**Uncharacterized protein si:ch211-14a17.10 isoform X1 (si:ch211-14a17.10) in Danio rerio [A0AC58HQF3]**

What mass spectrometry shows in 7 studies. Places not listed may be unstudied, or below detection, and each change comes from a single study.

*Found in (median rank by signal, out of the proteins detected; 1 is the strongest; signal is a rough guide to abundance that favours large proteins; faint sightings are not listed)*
gut [rank 5 of 480 (1 study)]
testis [rank 85 of 1100 (1 study)]
gastrointestinal tract [rank 200 of 1700 (1 study)]
atrium [rank 910 of 5300 (1 study)]
liver [rank 1200 of 3000 (2 studies, 36 to 2400)]
ventricle [rank 1600 of 5000 (1 study)]
sperm [rank 2300 of 4700 (1 study)]
larval trunk [rank 3500 of 5700 (1 study)]